Gut amino acids and biogenic amines in 3-day-old Apis mellifera workers compared with newly emerged workers

During the first days of adult life, honeybee workers acquire their gut microbiota, and the gut changes from a nearly bacteria-free state. Pooled guts, with the crop removed, from 3-day-old workers were compared with guts from workers on the day of emergence. Amino acids and biogenic amines were measured by targeted LC-MS/MS.

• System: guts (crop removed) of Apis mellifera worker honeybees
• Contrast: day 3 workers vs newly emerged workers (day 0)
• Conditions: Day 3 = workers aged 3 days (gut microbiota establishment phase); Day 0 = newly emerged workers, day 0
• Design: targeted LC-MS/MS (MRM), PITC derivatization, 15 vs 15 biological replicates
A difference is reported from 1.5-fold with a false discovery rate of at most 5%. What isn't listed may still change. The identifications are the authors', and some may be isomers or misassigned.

Of 23 compounds compared, 6 were higher and 3 lower in “Day 3” than in “Day 0”.

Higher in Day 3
name	factor	consistent replicates
Tyramine	27-fold	15/15
Ornithine	16-fold	15/15
Serotonin	3-fold	15/15
GABA	2.5-fold	14/15
Histidine	1.8-fold	11/15
Aspartic acid	1.6-fold	12/15

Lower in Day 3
compound	factor	consistent replicates
Lysine	2.2-fold	14/15
Tyrosine	1.8-fold	15/15
Arginine	1.7-fold	15/15

Tyramine and ornithine increase most, alongside serotonin, GABA, histidine and aspartic acid. Arginine falls while ornithine, its product via arginase, rises. Tyrosine, the precursor of tyramine, is lower.